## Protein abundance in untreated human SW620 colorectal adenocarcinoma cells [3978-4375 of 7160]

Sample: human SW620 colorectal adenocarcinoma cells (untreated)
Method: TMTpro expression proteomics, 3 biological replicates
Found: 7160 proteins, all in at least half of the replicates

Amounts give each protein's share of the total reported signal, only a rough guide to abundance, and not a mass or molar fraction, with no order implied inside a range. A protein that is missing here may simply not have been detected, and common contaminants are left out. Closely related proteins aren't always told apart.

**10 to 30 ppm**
ATP-binding cassette sub-family B member 10, mitochondrial (ABCB10) [Q9NRK6]
ATP-binding cassette sub-family F member 3 (ABCF3) [Q9NUQ8]
Beta-centractin (ACTR1B) [P42025]
Actin-related protein 6 (ACTR6) [Q9GZN1]
AF4/FMR2 family member 4 (AFF4) [Q9UHB7]
Aftiphilin (AFTPH) [Q6ULP2]
Protein argonaute-1 (AGO1) [Q9UL18]
1-acyl-sn-glycerol-3-phosphate acyltransferase beta (AGPAT2) [O15120]
Adenylate kinase isoenzyme 6 (AK6) [Q9Y3D8]
Chitobiosyldiphosphodolichol beta-mannosyltransferase (ALG1) [Q9BT22]
Angiomotin-like protein 2 (AMOTL2) [Q9Y2J4]
Anaphase-promoting complex subunit 4 (ANAPC4) [Q9UJX5]
Ankyrin-3 (ANK3) [Q12955]
Apoptotic protease-activating factor 1 (APAF1) [O14727]
ADP-ribosylation factor GTPase-activating protein 3 (ARFGAP3) [Q9NP61]
Arginase-2, mitochondrial (ARG2) [P78540]
Rho GTPase-activating protein 26 (ARHGAP26) [Q9UNA1]
AT-rich interactive domain-containing protein 1B (ARID1B) [Q8NFD5]
Beta-arrestin-2 (ARRB2) [P32121]
ASNSD1 upstream open reading frame protein (ASDURF) [L0R819]
Argininosuccinate lyase (ASL) [P04424]
Cyclic AMP-dependent transcription factor ATF-1 (ATF1) [P18846]
Autophagy-related protein 13 (ATG13) [O75143]
Autophagy-related protein 16-1 (ATG16L1) [Q676U5]
ATP synthase F(0) complex subunit f, mitochondrial (ATP5MF) [P56134]
Zinc-alpha-2-glycoprotein (AZGP1) [P25311]
Beta-1,4-glucuronyltransferase 1 (B4GAT1) [O43505]
2-oxoisovalerate dehydrogenase subunit beta, mitochondrial (BCKDHB) [P21953]
Breakpoint cluster region protein (BCR) [P11274]
D-beta-hydroxybutyrate dehydrogenase, mitochondrial (BDH1) [Q02338]
BET1-like protein (BET1L) [Q9NYM9]
Flavin reductase (NADPH) (BLVRB) [P30043]
Serine/threonine-protein kinase B-raf (BRAF) [P15056]
UPF0449 protein C19orf25 (C19orf25) [Q9UFG5]
Glycoprotein-N-acetylgalactosamine 3-beta-galactosyltransferase 1 (C1GALT1) [Q9NS00]
Uncharacterized protein C1orf198 (C1orf198) [Q9H425]
UPF0461 protein C5orf24 (C5orf24) [Q7Z6I8]
Cell adhesion molecule 1 (CADM1) [Q9BY67]
Calcium/calmodulin-dependent protein kinase type 1 (CAMK1) [Q14012]
Calmodulin-regulated spectrin-associated protein 2 (CAMSAP2) [Q08AD1]
Caspase recruitment domain-containing protein 9 (CARD9) [Q9H257]
Coiled-coil domain-containing protein 90B, mitochondrial (CCDC90B) [Q9GZT6]
CD320 antigen (CD320) [Q9NPF0]
CD81 antigen (CD81) [P60033]
Serine/threonine-protein kinase MRCK gamma (CDC42BPG) [Q6DT37]
Cell division cycle-associated protein 3 (CDCA3) [Q99618]
Cell division cycle-associated 7-like protein (CDCA7L) [Q96GN5]
Cyclin-dependent kinase 10 (CDK10) [Q15131]
Cyclin-dependent kinase 13 (CDK13) [Q14004]
Threonylcarbamoyladenosine tRNA methylthiotransferase (CDKAL1) [Q5VV42]
Centrosomal protein 43 (CEP43) [O95684]
Ceramide synthase 6 (CERS6) [Q6ZMG9]
Rab proteins geranylgeranyltransferase component A 1 (CHM) [P24386]
C-type lectin domain family 11 member A (CLEC11A) [Q9Y240]
Citramalyl-CoA lyase, mitochondrial (CLYBL) [Q8N0X4]
COX assembly mitochondrial protein homolog (CMC1) [Q7Z7K0]
COX assembly mitochondrial protein 2 homolog (CMC2) [Q9NRP2]
CCR4-NOT transcription complex subunit 9 (CNOT9) [Q92600]
Cytochrome c oxidase assembly factor 1 homolog (COA1) [Q9GZY4]
Conserved oligomeric Golgi complex subunit 1 (COG1) [Q8WTW3]
Collagen alpha-1(XVIII) chain (COL18A1) [P39060]
COMM domain-containing protein 7 (COMMD7) [Q86VX2]
Catechol O-methyltransferase domain-containing protein 1 (COMTD1) [Q86VU5]
2-methoxy-6-polyprenyl-1,4-benzoquinol methylase, mitochondrial (COQ5) [Q5HYK3]
Cytochrome c oxidase subunit 7A2, mitochondrial (COX7A2) [P14406]
Copine-7 (CPNE7) [Q9UBL6]
Probable serine carboxypeptidase CPVL (CPVL) [Q9H3G5]
EF-hand calcium-binding domain-containing protein 4B (CRACR2A) [Q9BSW2]
Carnitine O-acetyltransferase (CRAT) [P43155]
Cysteine-rich protein 2 (CRIP2) [P52943]
Beta-catenin-interacting protein 1 (CTNNBIP1) [Q9NSA3]
D-2-hydroxyglutarate dehydrogenase, mitochondrial (D2HGDH) [Q8N465]
DCN1-like protein 3 (DCUN1D3) [Q8IWE4]
Differentially expressed in FDCP 6 homolog (DEF6) [Q9H4E7]
DEP domain-containing protein 7 (DEPDC7) [Q96QD5]
2-oxoadipate dehydrogenase complex component E1 (DHTKD1) [Q96HY7]
Probable ATP-dependent RNA helicase DHX40 (DHX40) [Q8IX18]
Dedicator of cytokinesis protein 11 (DOCK11) [Q5JSL3]
UDP-N-acetylglucosamine--dolichyl-phosphate N-acetylglucosaminephosphotransferase (DPAGT1) [Q9H3H5]
Protein DPCD (DPCD) [Q9BVM2]
Diphthine methyl ester synthase (DPH5) [Q9H2P9]
Diphthine methyltransferase (DPH7) [Q9BTV6]
Endothelin-converting enzyme 1 (ECE1) [P42892]
Peroxisomal bifunctional enzyme (EHHADH) [Q08426]
Engulfment and cell motility protein 2 (ELMO2) [Q96JJ3]
Echinoderm microtubule-associated protein-like 3 (EML3) [Q32P44]
Endonuclease domain-containing 1 protein (ENDOD1) [O94919]
Histone acetyltransferase p300 (EP300) [Q09472]
Endoplasmic reticulum-Golgi intermediate compartment protein 1 (ERGIC1) [Q969X5]
Endoplasmic reticulum-Golgi intermediate compartment protein 2 (ERGIC2) [Q96RQ1]
Endogenous retroviral envelope protein HEMO (ERVMER34-1) [Q9H9K5]
Protein FAM204A (FAM204A) [Q9H8W3]
Protein FAM98A (FAM98A) [Q8NCA5]
FERM, ARHGEF and pleckstrin domain-containing protein 1 (FARP1) [Q9Y4F1]
Protocadherin Fat 1 (FAT1) [Q14517]
F-box only protein 21 (FBXO21) [O94952]
Squalene synthase (FDFT1) [P37268]
FYVE, RhoGEF and PH domain-containing protein 3 (FGD3) [Q5JSP0]
40S small subunit processome assembly factor 1 (FSAF1) [Q8NDD1]
Tissue alpha-L-fucosidase (FUCA1) [P04066]
Frataxin, mitochondrial (FXN) [Q16595]
Galanin peptides (GAL) [P22466]
Galactose mutarotase (GALM) [Q96C23]
Polypeptide N-acetylgalactosaminyltransferase 13 (GALNT13) [Q8IUC8]
Glutamyl-tRNA(Gln) amidotransferase subunit B, mitochondrial (GATB) [O75879]
Guanylate-binding protein 1 (GBP1) [P32455]
2-amino-3-ketobutyrate coenzyme A ligase, mitochondrial (GCAT) [O75600]
Intron Large complex component GCFC2 (GCFC2) [P16383]
Growth/differentiation factor 15 (GDF15) [Q99988]
DNA replication complex GINS protein PSF1 (GINS1) [Q14691]
Beta-galactosidase-1-like protein 2 (GLB1L2) [Q8IW92]
mRNA export factor GLE1 (GLE1) [Q53GS7]
Golgi-associated plant pathogenesis-related protein 1 (GLIPR2) [Q9H4G4]
Golgin subfamily A member 5 (GOLGA5) [Q8TBA6]
EKC/KEOPS complex subunit GON7 (GON7) [Q9BXV9]
GPALPP motifs-containing protein 1 (GPALPP1) [Q8IXQ4]
G patch domain-containing protein 11 (GPATCH11) [Q8N954]
GPN-loop GTPase 3 (GPN3) [Q9UHW5]
Retinoic acid-induced protein 3 (GPRC5A) [Q8NFJ5]
Progranulin (GRN) [P28799]
General transcription factor IIH subunit 1 (GTF2H1) [P32780]
General transcription factor IIH subunit 2 (GTF2H2) [Q13888]
5-taurinomethyluridine-[tRNA] synthase subunit GTPB3, mitochondrial (GTPBP3) [Q969Y2]
Putative histone H2B type 2-C (H2BC20P) [Q6DN03]
HAUS augmin-like complex subunit 1 (HAUS1) [Q96CS2]
HAUS augmin-like complex subunit 6 (HAUS6) [Q7Z4H7]
HIG1 domain family member 1A, mitochondrial (HIGD1A) [Q9Y241]
Biotin--protein ligase (HLCS) [P50747]
Helicase-like transcription factor (HLTF) [Q14527]
Homer protein homolog 3 (HOMER3) [Q9NSC5]
Heat shock factor protein 1 (HSF1) [Q00613]
Putative heat shock protein HSP 90-beta 4 (HSP90AB4P) [Q58FF6]
Huntingtin (HTT) [P42858]
Protein-S-isoprenylcysteine O-methyltransferase (ICMT) [O60725]
Immortalization up-regulated protein (IMUP) [Q9GZP8]
SOSS complex subunit C (INIP) [Q9NRY2]
INO80 complex subunit C (INO80C) [Q6PI98]
Integrator complex subunit 6 (INTS6) [Q9UL03]
Integrin alpha-V (ITGAV) [P06756]
Protein Jade-3 (JADE3) [Q92613]
Transcription factor JunD (JUND) [P17535]
Histone acetyltransferase KAT7 (KAT7) [O95251]
BTB/POZ domain-containing adapter for CUL3-mediated RhoA degradation protein 3 (KCTD10) [Q9H3F6]
Plasma kallikrein (KLKB1) [P03952]
LEM domain-containing protein 2 (LEMD2) [Q8NC56]
Galectin-7 (LGALS7) [P47929]
E3 ubiquitin-protein ligase LRSAM1 (LRSAM1) [Q6UWE0]
Leucine zipper protein 1 (LUZP1) [Q86V48]
Transcription factor MafG (MAFG) [O15525]
MAP kinase-activated protein kinase 3 (MAPKAPK3) [Q16644]
MARVEL domain-containing protein 2 (MARVELD2) [Q8N4S9]
Germinal-center associated nuclear protein (MCM3AP) [O60318]
Alpha-1,6-mannosylglycoprotein 6-beta-N-acetylglucosaminyltransferase A (MGAT5) [Q09328]
MICAL-like protein 1 (MICALL1) [Q8N3F8]
Calcium uptake protein 2, mitochondrial (MICU2) [Q8IYU8]
Mitochondrial dynamics protein MIEF1 (MIEF1) [Q9NQG6]
Mesoderm induction early response protein 1 (MIER1) [Q8N108]
MOB kinase activator 2 (MOB2) [Q70IA6]
Large ribosomal subunit protein mL52 (MRPL52) [Q86TS9]
Small ribosomal subunit protein uS12m (MRPS12) [O15235]
Small ribosomal subunit protein uS15m (MRPS15) [P82914]
Small ribosomal subunit protein bS21m (MRPS21) [P82921]
Translation initiation factor IF-2, mitochondrial (MTIF2) [P46199]
Mevalonate kinase (MVK) [Q03426]
Unconventional myosin-XVB (MYO15B) [Q96JP2]
Unconventional myosin-Vc (MYO5C) [Q9NQX4]
N-alpha-acetyltransferase 20 (NAA20) [P61599]
Nucleus accumbens-associated protein 1 (NACC1) [Q96RE7]
Condensin-2 complex subunit D3 (NCAPD3) [P42695]
Nuclear distribution protein nudE homolog 1 (NDE1) [Q9NXR1]
Acyl carrier protein, mitochondrial (NDUFAB1) [O14561]
Arginine-hydroxylase NDUFAF5, mitochondrial (NDUFAF5) [Q5TEU4]
Protein arginine methyltransferase NDUFAF7, mitochondrial (NDUFAF7) [Q7L592]
Adaptin ear-binding coat-associated protein 2 (NECAP2) [Q9NVZ3]
E3 ubiquitin-protein ligase NEDD4 (NEDD4) [P46934]
Nuclear factor of activated T-cells 5 (NFAT5) [O94916]
NFATC2-interacting protein (NFATC2IP) [Q8NCF5]
Nuclear factor of activated T-cells, cytoplasmic 3 (NFATC3) [Q12968]
Nuclear transcription factor Y subunit beta (NFYB) [P25208]
Protein NipSnap homolog 3A (NIPSNAP3A) [Q9UFN0]
NK-tumor recognition protein (NKTR) [P30414]
Nucleoside diphosphate kinase homolog 7 (NME7) [Q9Y5B8]
Histone-lysine N-methyltransferase NSD3 (NSD3) [Q9BZ95]
Cytosolic Fe-S cluster assembly factor NUBP2 (NUBP2) [Q9Y5Y2]
U8 snoRNA-decapping enzyme (NUDT16) [Q96DE0]
Protein numb homolog (NUMB) [P49757]
Outer dense fiber protein 2 (ODF2) [Q5BJF6]
Mimecan (OGN) [P20774]
Optic atrophy 3 protein (OPA3) [Q9H6K4]
Origin recognition complex subunit 3 (ORC3) [Q9UBD5]
Origin recognition complex subunit 6 (ORC6) [Q9Y5N6]
OTU domain-containing protein 5 (OTUD5) [Q96G74]
Esterase OVCA2 (OVCA2) [Q8WZ82]
Oxidoreductase NAD-binding domain-containing protein 1 (OXNAD1) [Q96HP4]
Pantothenate kinase 2, mitochondrial (PANK2) [Q9BZ23]
4'-phosphopantetheine phosphatase (PANK4) [Q9NVE7]
Beta-parvin (PARVB) [Q9HBI1]
PDZ and LIM domain protein 2 (PDLIM2) [Q96JY6]
3-phosphoinositide-dependent protein kinase 1 (PDPK1) [O15530]
PDZ domain-containing protein 8 (PDZD8) [Q8NEN9]
Na(+)/H(+) exchange regulatory cofactor NHE-RF3 (PDZK1) [Q5T2W1]
Peroxisomal targeting signal 1 receptor (PEX5) [P50542]
6-phosphofructo-2-kinase/fructose-2,6-bisphosphatase 3 (PFKFB3) [Q16875]
Phosphoglycerate kinase 2 (PGK2) [P07205]
Glucose 1,6-bisphosphate synthase (PGM2L1) [Q6PCE3]
Phosphorylase b kinase gamma catalytic chain, liver/testis isoform (PHKG2) [P15735]
Progesterone-induced-blocking factor 1 (PIBF1) [Q8WXW3]
GPI-anchor transamidase component PIGT (PIGT) [Q969N2]
Phosphatidylinositol 3-kinase regulatory subunit beta (PIK3R2) [O00459]
PIN2/TERF1-interacting telomerase inhibitor 1 (PINX1) [Q96BK5]
Pleckstrin homology domain-containing family A member 5 (PLEKHA5) [Q9HAU0]
Podocalyxin (PODXL) [O00592]
DNA-directed RNA polymerase I subunit RPA12 (POLR1H) [Q9P1U0]
DNA-directed RNA polymerase III subunit RPC4 (POLR3D) [P05423]
DNA-directed RNA polymerase III subunit RPC5 (POLR3E) [Q9NVU0]
DNA-directed RNA polymerase III subunit RPC10 (POLR3K) [Q9Y2Y1]
E3 ubiquitin-protein ligase PPP1R11 (PPP1R11) [O60927]
Lysosomal thioesterase PPT2 (PPT2) [Q9UMR5]
Pre-mRNA-processing factor 39 (PRPF39) [Q86UA1]
Phosphoribosyltransferase domain-containing protein 1 (PRTFDC1) [Q9NRG1]
Phosphatidylserine synthase 1 (PTDSS1) [P48651]
N-acetyltaurine hydrolase (PTER) [Q96BW5]
Prostaglandin F2 receptor negative regulator (PTGFRN) [Q9P2B2]
Nicotinate-nucleotide pyrophosphorylase [carboxylating] (QPRT) [Q15274]
Glutamine and serine-rich protein 1 (QSER1) [Q2KHR3]
Ras-related protein Rab-20 (RAB20) [Q9NX57]
Ras-related protein Rab-30 (RAB30) [Q15771]
Rab GTPase-activating protein 1-like (RABGAP1L) [Q5R372]
Cell cycle checkpoint protein RAD1 (RAD1) [O60671]
RalA-binding protein 1 (RALBP1) [Q15311]
Ran-binding protein 9 (RANBP9) [Q96S59]
RNA-binding protein 45 (RBM45) [Q8IUH3]
RING finger and CHY zinc finger domain-containing protein 1 (RCHY1) [Q96PM5]
Retinol dehydrogenase 14 (RDH14) [Q9HBH5]
Receptor expression-enhancing protein 3 (REEP3) [Q6NUK4]
Receptor expression-enhancing protein 4 (REEP4) [Q9H6H4]
Proto-oncogene c-Rel (REL) [Q04864]
E3 ubiquitin-protein ligase RNF14 (RNF14) [Q9UBS8]
E3 ubiquitin-protein ligase RNF169 (RNF169) [Q8NCN4]
RNA polymerase II-associated protein 1 (RPAP1) [Q9BWH6]
Ubiquitin-like domain-containing protein (RPS27AP5) [A0A2R8Y422]
Ras-related GTP-binding protein C (RRAGC) [Q9HB90]
Myotubularin-related protein 5 (SBF1) [O95248]
Syndecan-1 (SDC1) [P18827]
Stromal cell-derived factor 2 (SDF2) [Q99470]
Protein transport protein Sec61 subunit beta (SEC61B) [P60468]
Histone-lysine N-methyltransferase SETD2 (SETD2) [Q9BYW2]
Histone-lysine N-methyltransferase SETDB1 (SETDB1) [Q15047]
Splicing factor, suppressor of white-apricot homolog (SFSWAP) [Q12872]
SHC SH2 domain-binding protein 1 (SHCBP1) [Q8NEM2]
Nucleotide exchange factor SIL1 (SIL1) [Q9H173]
Signal-induced proliferation-associated 1-like protein 1 (SIPA1L1) [O43166]
Signal-induced proliferation-associated 1-like protein 3 (SIPA1L3) [O60292]
S-phase kinase-associated protein 2 (SKP2) [Q13309]
Solute carrier family 12 member 4 (SLC12A4) [Q9UP95]
Mitochondrial thiamine pyrophosphate carrier (SLC25A19) [Q9HC21]
Proton-coupled zinc antiporter SLC30A1 (SLC30A1) [Q9Y6M5]
Zinc transporter SLC39A7 (SLC39A7) [Q92504]
Anion exchange protein 2 (SLC4A2) [P04920]
Structural maintenance of chromosomes protein 5 (SMC5) [Q8IY18]
Structural maintenance of chromosomes protein 6 (SMC6) [Q96SB8]
N-lysine methyltransferase SMYD2 (SMYD2) [Q9NRG4]
snRNA-activating protein complex subunit 4 (SNAPC4) [Q5SXM2]
SNARE-associated protein Snapin (SNAPIN) [O95295]
Smad nuclear-interacting protein 1 (SNIP1) [Q8TAD8]
U4/U6.U5 small nuclear ribonucleoprotein 27 kDa protein (SNRNP27) [Q8WVK2]
Sorting nexin-4 (SNX4) [O95219]
Sorting nexin-8 (SNX8) [Q9Y5X2]
Transcription factor SOX-9 (SOX9) [P48436]
Spastin (SPAST) [Q9UBP0]
Kunitz-type protease inhibitor 2 (SPINT2) [O43291]
Protein SPT2 homolog (SPTY2D1) [Q68D10]
Stathmin-3 (STMN3) [Q9NZ72]
Striatin-4 (STRN4) [Q9NRL3]
Pre-mRNA-splicing factor SYF2 (SYF2) [O95926]
TGF-beta-activated kinase 1 and MAP3K7-binding protein 1 (TAB1) [Q15750]
Transcription initiation factor TFIID subunit 4 (TAF4) [O00268]
Tapasin (TAPBP) [O15533]
Deoxyribonuclease TATDN3 (TATDN3) [Q17R31]
Transcription factor E2-alpha (TCF3) [P15923]
Testis-expressed protein 10 (TEX10) [Q9NXF1]
Alpha-globin transcription factor CP2 (TFCP2) [Q12800]
Transmembrane 9 superfamily member 4 (TM9SF4) [Q92544]
Translation machinery-associated protein 16 (TMA16) [Q96EY4]
Porimin (TMEM123) [Q8N131]
Transmembrane protein 214 (TMEM214) [Q6NUQ4]
Transmembrane protein 230 (TMEM230) [Q96A57]
Transmembrane protein 41B (TMEM41B) [Q5BJD5]
Transmembrane protein 87B (TMEM87B) [Q96K49]
Thymosin beta-4 (TMSB4X) [P62328]
Protein disulfide-isomerase TMX3 (TMX3) [Q96JJ7]
Transportin-2 (TNPO2) [O14787]
Trinucleotide repeat-containing gene 6B protein (TNRC6B) [Q9UPQ9]
Mitochondrial import receptor subunit TOM20 homolog (TOMM20) [Q15388]
Mitochondrial import receptor subunit TOM7 homolog (TOMM7) [Q9P0U1]
Torsin-1A (TOR1A) [O14656]
Torsin-3A (TOR3A) [Q9H497]
Apoptosis-stimulating of p53 protein 2 (TP53BP2) [Q13625]
Tumor protein D53 (TPD52L1) [Q16890]
Tubulin polymerization-promoting protein (TPPP) [O94811]
Transformer-2 protein homolog alpha (TRA2A) [Q13595]
TNF receptor-associated factor 5 (TRAF5) [O00463]
Zinc finger protein RFP (TRIM27) [P14373]
Triple functional domain protein (TRIO) [O75962]
tRNA (guanine(26)-N(2))-dimethyltransferase (TRMT1) [Q9NXH9]
tRNA-splicing endonuclease subunit Sen15 (TSEN15) [Q8WW01]
tRNA-splicing endonuclease subunit Sen34 (TSEN34) [Q9BSV6]
Tetraspanin-6 (TSPAN6) [O43657]
Thiosulfate:glutathione sulfurtransferase (TSTD1) [Q8NFU3]
Dual specificity protein kinase TTK (TTK) [P33981]
Tubulin beta-8 chain (TUBB8) [Q3ZCM7]
S-adenosyl-L-methionine-dependent tRNA 4-demethylwyosine synthase TYW1 (TYW1) [Q9NV66]
UDP-N-acetylhexosamine pyrophosphorylase-like protein 1 (UAP1L1) [Q3KQV9]
Ubiquitin-ribosomal protein eL40 fusion protein (UBA52) [P62987]
Ubiquitin-conjugating enzyme E2 J1 (UBE2J1) [Q9Y385]
E3 ubiquitin-protein ligase UBR3 (UBR3) [Q6ZT12]
Ubiquitin domain-containing protein 2 (UBTD2) [Q8WUN7]
Ubiquitin-conjugating enzyme E2 variant 3 (UEVLD) [Q8IX04]
Regulator of nonsense transcripts 3A (UPF3A) [Q9H1J1]
Ubiquinol-cytochrome c reductase complex assembly factor 1 (UQCC1) [Q9NVA1]
Up-regulator of cell proliferation (URGCP) [Q8TCY9]
Ubiquitin carboxyl-terminal hydrolase 8 (USP8) [P40818]
Vesicle-associated membrane protein 3 (VAMP3) [Q15836]
Valine--tRNA ligase, mitochondrial (VARS2) [Q5ST30]
Transcription cofactor vestigial-like protein 4 (VGLL4) [Q14135]
Vacuolar ATPase assembly protein VMA22 (VMA22) [Q96NT0]
Syndetin (VPS50) [Q96JG6]
WD repeat-containing protein 41 (WDR41) [Q9HAD4]
WD repeat-containing protein 81 (WDR81) [Q562E7]
WD repeat-containing protein 87 (WDR87) [Q6ZQQ6]
WD repeat-containing protein 89 (WDR89) [Q96FK6]
Exportin-4 (XPO4) [Q9C0E2]
5'-3' exoribonuclease 1 (XRN1) [Q8IZH2]
YTH domain-containing family protein 3 (YTHDF3) [Q7Z739]
Zinc finger CCHC domain-containing protein 9 (ZCCHC9) [Q8N567]
Palmitoyltransferase ZDHHC5 (ZDHHC5) [Q9C0B5]
AN1-type zinc finger protein 5 (ZFAND5) [O76080]
AN1-type zinc finger protein 6 (ZFAND6) [Q6FIF0]
Zinc finger protein-like 1 (ZFPL1) [O95159]
Abscission/NoCut checkpoint regulator (ZFYVE19) [Q96K21]
Zinc finger protein 845 (ZNF845) [Q96IR2]
Zinc finger protein 878 (ZNF878) [C9JN71]
Zinc finger HIT domain-containing protein 3 (ZNHIT3) [Q15649]

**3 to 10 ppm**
BRCA1-A complex subunit Abraxas 1 (ABRAXAS1) [Q6UWZ7]
Lysophosphatidic acid phosphatase type 6 (ACP6) [Q9NPH0]
Guanidino acid hydrolase, mitochondrial (AGMAT) [Q9BSE5]
Rho GTPase-activating protein 12 (ARHGAP12) [Q8IWW6]
Aurora kinase A (AURKA) [O14965]
Carbonic anhydrase 9 (CA9) [Q16790]
Coiled-coil domain-containing protein 150 (CCDC150) [Q8NCX0]
Ceroid-lipofuscinosis neuronal protein 6 (CLN6) [Q9NWW5]
Metal transporter CNNM3 (CNNM3) [Q8NE01]
Collagen alpha-1(XI) chain (COL11A1) [P12107]
Collagen alpha-2(I) chain (COL1A2) [P08123]
mRNA-decapping enzyme 1B (DCP1B) [Q8IZD4]
Distal membrane-arm assembly complex protein 2 (DMAC2) [Q9NW81]
Metastasis-associated in colon cancer protein 1 (MACC1) [Q6ZN28]
Mediator of RNA polymerase II transcription subunit 15 (MED15) [Q96RN5]
E3 ubiquitin-protein ligase makorin-1 (MKRN1) [Q9UHC7]
Myotubularin-related protein 12 (MTMR12) [Q9C0I1]
Unconventional myosin-XVIIIb (MYO18B) [Q8IUG5]
NADH dehydrogenase [ubiquinone] 1 beta subcomplex subunit 1 (NDUFB1) [O75438]
Nischarin (NISCH) [Q9Y2I1]
Protein FAN (NSMAF) [Q92636]
2-oxoglutarate and iron-dependent oxygenase domain-containing protein 3 (OGFOD3) [Q6PK18]
Partitioning defective 3 homolog (PARD3) [Q8TEW0]
InaD-like protein (PATJ) [Q8NI35]
Retrotransposon-derived protein PEG10 (PEG10) [Q86TG7]
Phosphatidylinositol 4-kinase type 2-alpha (PI4K2A) [Q9BTU6]
Phosphatidylinositol 3-kinase regulatory subunit alpha (PIK3R1) [P27986]
Protein PIMREG (PIMREG) [Q9BSJ6]
Pyruvate kinase PKLR (PKLR) [P30613]
Pogo transposable element with ZNF domain (POGZ) [Q7Z3K3]
DNA-directed RNA polymerase II subunit GRINL1A (POLR2M) [P0CAP2]
Peroxisome proliferator-activated receptor delta (PPARD) [Q03181]
Protein phosphatase 1 regulatory subunit 21 (PPP1R21) [Q6ZMI0]
Major prion protein (PRNP) [P04156]
Ras-related protein Rab-23 (RAB23) [Q9ULC3]
Ras-related protein Rab-7L1 (RAB29) [O14966]
RNA-binding protein 7 (RBM7) [Q9Y580]
Histone deacetylase complex subunit SAP130 (SAP130) [Q9H0E3]
SEC14-like protein 4 (SEC14L4) [Q9UDX3]
Protein transport protein Sec24B (SEC24B) [O95487]
Apoptosis regulatory protein Siva (SIVA1) [O15304]
Reduced folate transporter (SLC19A1) [P41440]
Tax1-binding protein 1 (TAX1BP1) [Q86VP1]
Serine/threonine-protein kinase TBK1 (TBK1) [Q9UHD2]
Ribosome quality control complex subunit TCF25 (TCF25) [Q9BQ70]
E3 ubiquitin-protein ligase TRIM56 (TRIM56) [Q9BRZ2]
Tetratricopeptide repeat protein 5 (TTC5) [Q8N0Z6]
Protein tweety homolog 3 (TTYH3) [Q9C0H2]
Twinkle mtDNA helicase (TWNK) [Q96RR1]
Thioredoxin-like protein 4A (TXNL4A) [P83876]
Ubiquitin-associated domain-containing protein 2 (UBAC2) [Q8NBM4]
Ubiquitin-conjugating enzyme E2 H (UBE2H) [P62256]
WAS protein family homolog 2 (WASH2P) [Q6VEQ5]
WD repeat domain phosphoinositide-interacting protein 4 (WDR45) [Q9Y484]
Zinc-regulated GTPase metalloprotein activator 1A (ZNG1A) [Q9BRT8]